**SMIM8, Small integral membrane protein 8, Homo sapiens**

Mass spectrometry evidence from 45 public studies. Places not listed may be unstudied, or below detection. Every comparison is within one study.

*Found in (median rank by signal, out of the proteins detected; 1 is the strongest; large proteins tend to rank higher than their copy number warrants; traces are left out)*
  germinal vesicle oocytes [rank 1800 of 6000 (1 study)]
  CD4+ T cells [rank 2500 of 7700 (1 study)]
  left ventricle myocardium [rank 1800 of 2800 (1 study)]
  Merkel cell carcinoma xenograft tumor (Homo sapiens with Mus musculus) [rank 4400 of 11000 (1 study)]
  mobilized peripheral blood CD34+ cells [rank 4000 of 8300 (1 study)]
  K562 cells [rank 4000 of 7700 (2 studies, 2700 to 5200)]
  SW480 cells [rank 3900 of 7200 (2 studies, 2100 to 5700)]
  leukemic stem/progenitor cells [rank 4200 of 7800 (1 study)]
  HEK293 cells [rank 4400 of 7300 (9 studies, middle half 4100 to 5200)]
  LNCaP AI cells [rank 4200 of 6700 (1 study)]
  embryonic stem cells [rank 4700 of 7200 (1 study)]
  HEK293 Flp-In cells [rank 5300 of 8400 (1 study)]
  prostate cancer cells [rank 5900 of 9600 (1 study)]
  iPSC-derived cardiomyocytes [rank 6300 of 11000 (1 study)]
  Huh7 cells [rank 5600 of 8600 (2 studies, 5000 to 6300)]
  colorectal tumor [rank 6500 of 10000 (1 study)]
  embryoid bodies [rank 6400 of 9500 (1 study)]
  induced pluripotent stem cells [rank 6600 of 9600 (1 study)]

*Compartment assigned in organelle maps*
  mitochondrion (UniProt gives membrane) [NCI-H1568 cells, NCI-H1975 cells, NCI-H2009 cells, Flp-In 293 cells, HEK293 cells]

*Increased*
  cortical organoids (IDMA medium) vs undifferentiated iPSCs [10-week cortical organoids differentiated from human induced pluripotent stem cells vs human induced pluripotent stem cells (UCLiOO017-A-1 line)]: quantified only in IDMA organoid (n=3)
  chronic heat stress 39 °C for 4 days vs 37 °C, wild type [human HEK293T cells]: 1.9× (n=3)
  chronic heat stress 39 °C for 1 day vs 37 °C, Hsp90α knockout [human HEK293T cells]: 6.4× (n=3)
  chronic heat stress 39 °C for 4 days vs 37 °C, Hsp90α knockout [human HEK293T cells]: 5.3× (n=3)
  Inflachromene (5 days) vs untreated [proliferative early-passage human IMR90 lung fibroblasts]: quantified only in Inflachromene (n=3)
  day 17 of differentiation vs day 0 [human induced pluripotent stem cells differentiated into keratinocytes in culture]: 1.6× (n=5)
  long-term estrogen deprivation vs parental regular medium [human MCF7 breast cancer cells]: 2.5× (n=3)
  differentiation for 10 days vs undifferentiated, wild type [human SH-SY5Y neuroblastoma cells]: 1.7× (n=3)

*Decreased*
  gefitinib-resistant HCC827/GR vs parental HCC827 [human HCC827 lung adenocarcinoma cells]: 1.7× (n=3)
  CB039 (24 h) vs DMSO [human HCT-116 colon cancer cells]: 1.8× (n=4)
  ATP5MG-tFT expression vs no fusion protein [human HEK293 Flp-In T-REx cells]: quantified only in no fusion (n=4)
  Ngn2-induced neurons (18 days) vs hiPSCs [human hiPSC-derived Ngn2-induced neurons vs human hiPSCs]: 19× (n=2)
  10 µM TBBPA vs DMSO (8 days) [in vitro differentiated human SGBS adipocytes]: 1.8× (n=4)
  temozolomide for 6 days vs untreated [human U251 glioblastoma cells under continuous temozolomide treatment]: 1.5× (n=5)

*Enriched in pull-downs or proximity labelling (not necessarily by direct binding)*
  AGT-Mi-expressing cells vs untransfected cells, anti-AGT pull-down [anti-AGT immunoprecipitates from human HEK293 cells]: 2.5× (n=3)
  SH-SZT2 pull-down (starved) vs SH-GFP pull-down [anti-Strep pull-downs from human HEK293 Flp-In T-REx cells inducibly expressing SH-tagged bait]: 55× (n=6)
  EGFP-MAST1 truncation mast27 pull-down vs EGFP alone [GFP-Trap pull-downs from human HEK293 cells overexpressing EGFP-tagged constructs]: quantified only in MAST1 trunc 27 (n=3)
  EGFP-MAST1 truncation mast116 pull-down vs EGFP alone [GFP-Trap pull-downs from human HEK293 cells overexpressing EGFP-tagged constructs]: quantified only in MAST1 trunc 116 (n=3)
  EGFP-MAST1 truncation mast168 pull-down vs EGFP alone [GFP-Trap pull-downs from human HEK293 cells overexpressing EGFP-tagged constructs]: quantified only in MAST1 trunc 168 (n=3)